Saccharomyces cerevisiae External NADH-ubiquinone oxidoreductase 1, mitochondrial (NDE1) [P40215]

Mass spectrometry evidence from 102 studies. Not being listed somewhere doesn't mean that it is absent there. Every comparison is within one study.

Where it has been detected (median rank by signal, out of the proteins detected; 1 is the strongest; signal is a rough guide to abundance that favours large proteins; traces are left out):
• cultured cells | #470 of 3000 (81 studies, middle half 290 to 670)
• colonies | #470 of 2500 (1 study)
• meiotic cells | #690 of 2600 (1 study)
• yeast bread (Triticum aestivum with Saccharomyces cerevisiae) | #810 of 1400 (1 study)

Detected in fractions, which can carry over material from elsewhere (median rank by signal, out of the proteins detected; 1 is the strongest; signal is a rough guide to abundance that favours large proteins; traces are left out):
• cultured cells, mitochondria | #41 of 2600 (7 studies, 18 to 75)
• cultured cells, carbonate-washed membranes | #46 of 2900 (1 study)
• cultured cells, 3,000 g pellet | #160 of 3900 (1 study)
• cultured cells, insoluble fraction | #150 of 3000 (2 studies, 100 to 200)
• cultured cells, vacuolar membrane | #160 of 2600 (1 study)
• cultured cells, 1,000 g pellet | #200 of 3900 (1 study)
• cultured cells, crude membranes | #200 of 3500 (1 study)
• cultured cells, ER membranes, Elo3 immunoisolation | #170 of 2100 (1 study)
• cultured cells, pellet fraction (high molecular weight complexes) | #140 of 830 (1 study)
• cultured cells, 6,000 g pellet | #380 of 4000 (1 study)
• cultured cells, ER membranes, Rtn1 immunoisolation | #250 of 1600 (1 study)
• cultured cells, soluble fraction | #320 of 1800 (1 study)
• cultured cells, nucleus | #500 of 3400 (2 studies, 180 to 810)
• cultured cells, chromatin | #610 of 4300 (2 studies, 500 to 710)
• cultured cells, ribosomes | #520 of 1900 (1 study)

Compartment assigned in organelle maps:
• mitochondrion | yeast cells

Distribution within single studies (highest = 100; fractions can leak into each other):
• fractions of cultured cells: carbonate-washed membranes 100, ER membranes, Rtn1 immunoisolation 74, crude membranes 41, whole 28
• fractions of cultured cells: 3,000 g pellet 100, 1,000 g pellet 77, 6,000 g pellet 30, 12,000 g pellet 1, down to 24,000 g pellet 1

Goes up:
• ymr1∆ inp53∆ mutant Saccharomyces cerevisiae cells | tryptophan-lacking vs tryptophan-containing medium, both in hydroxyurea | 1.6-fold (n=3)
• Saccharomyces cerevisiae cells | 42 °C for 60 min vs 25 °C, wild type | 1.7-fold (n=3)
• Saccharomyces cerevisiae BY4741 yeast cells | GC7 vs no GC7, both in wild type under 6 h nitrogen starvation | 1.6-fold (n=4)
• Saccharomyces cerevisiae BY4741 yeast cells | spe1 deletion vs wild type, both under 6 h nitrogen starvation | 2.3-fold (n=4)
• Saccharomyces cerevisiae whole-cell lysates from liquid culture | 48 h vs 24 h of growth, wild type | 3.4-fold (n=4)
• Saccharomyces cerevisiae cells | ethanol vs glucose as carbon source, wild type | 7.8-fold (n=4)
• whole cells of Saccharomyces cerevisiae strain BY4741 | oleate vs glucose as carbon source | 1.5-fold (n=4)

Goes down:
• Saccharomyces cerevisiae cells grown in synthetic complete glucose medium | ups1Δ vs wild type | 2-fold (n=4)
• Saccharomyces cerevisiae cells | 37 °C for 60 min vs 25 °C, Hsf1-depleted Msn2/4-deleted cells | 1.8-fold (n=3)
• Saccharomyces cerevisiae cells | 2 h recovery vs YPE growth, wild type | 1.6-fold (n=3)
• diploid SK1 budding yeast cells | 5 h vs 0 h in sporulation medium | 1.7-fold (n=3)
• diploid SK1 budding yeast cells | 10 h vs 0 h in sporulation medium | 1.6-fold (n=3)
• Saccharomyces cerevisiae cells grown on synthetic minimal glucose medium for 24 h | PMR1 deletion vs wild type | 1.5-fold (n=3)
• clarified lysate of Saccharomyces cerevisiae BY4742 cells from log-phase culture | desiccated and rehydrated soluble fraction vs total lysate | 4-fold (n=3)
• whole-cell homogenate of Saccharomyces cerevisiae (strain SSY122) cells grown in SCD medium | 8 mM DTT (2 h) vs untreated | 2.4-fold (n=3)
• haploid Saccharomyces cerevisiae cells grown in SCD medium | prior heat shock vs no heat shock, 1 h glucose starvation | 1.7-fold (n=4)
• mitochondria isolated from Saccharomyces cerevisiae YPH499 cells | 37 °C vs 23 °C in wild type | 1.7-fold (n=4)

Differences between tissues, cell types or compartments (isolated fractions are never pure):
• high-speed sedimentation fractions of cross-linked lysate of Saccharomyces cerevisiae cells expressing Myc-tagged Tpk3 | pellet vs supernatant fraction, unstressed | 2.1-fold higher (n=3)
• Saccharomyces cerevisiae cells expressing Elo3 bait grown in SCD complete medium | Elo3-isolated ER membranes vs whole cell lysate | 3.9-fold higher (n=3)
• Saccharomyces cerevisiae cells expressing Rtn1 bait grown in SCD complete medium | Rtn1-isolated ER membranes vs whole cell lysate | 3.7-fold higher (n=3)

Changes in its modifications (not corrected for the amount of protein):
• S484 phosphorylation (P40215): Saccharomyces cerevisiae cells grown in SD medium | 8 days of starvation vs exponential growth, both untreated | quantified only in day 8 untreated (n=3)